**Krt75 – Keratin, type II cytoskeletal 75, Mus musculus**

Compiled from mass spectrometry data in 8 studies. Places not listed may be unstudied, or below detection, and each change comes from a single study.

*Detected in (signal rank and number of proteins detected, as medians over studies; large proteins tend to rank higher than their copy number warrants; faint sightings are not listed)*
tear fluid  rank 22 of 1100 (1 study)
skin  rank 250 of 5400 (2 studies, 200 to 300)
back skin dermis  rank 220 of 1900 (1 study)
ear dermis  rank 580 of 2000 (1 study)
back skin  rank 1900 of 3600 (1 study)
saliva  rank 1700 of 2700 (1 study)
forepaw  rank 2300 of 3500 (1 study)

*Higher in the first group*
Foxn1 overexpression vs GFP control, both in normoxia [cultured mouse keratinocytes co-cultured with dermal fibroblasts]: 2×

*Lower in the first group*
RDEB vs wild type, 10 weeks old [forepaws of mice]: 3.2× (n=3)
imiquimod with vehicle gel vs vehicle gel only [back skin of adult mice]: 14× (n=6)